ZMO1414 (Peptidase M22 glycoprotease), Zymomonas mobilis

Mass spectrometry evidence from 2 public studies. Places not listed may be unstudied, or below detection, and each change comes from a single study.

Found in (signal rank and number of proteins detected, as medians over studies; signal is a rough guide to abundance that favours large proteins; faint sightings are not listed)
- cultured cells [#910 of 1400 (1 study)]

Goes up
- 50% hydrolysate vs minimal medium — Zymomonas mobilis ZM4 cultures grown anaerobically — 1.6× (n=3)
- 100% hydrolysate vs minimal medium — Zymomonas mobilis ZM4 cultures grown anaerobically — 1.7× (n=3)

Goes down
- aerobic vs anaerobic growth, rich medium, stationary phase — Zymomonas mobilis ZM4 cells grown in rich medium with glucose — 1.9× (n=3)
- 0.3 M ethanol vs untreated minimal medium — Zymomonas mobilis ZM4 cultures grown anaerobically — 1.5× (n=3)
- 0.6 M ethanol vs untreated minimal medium — Zymomonas mobilis ZM4 cultures grown anaerobically — 1.6× (n=3)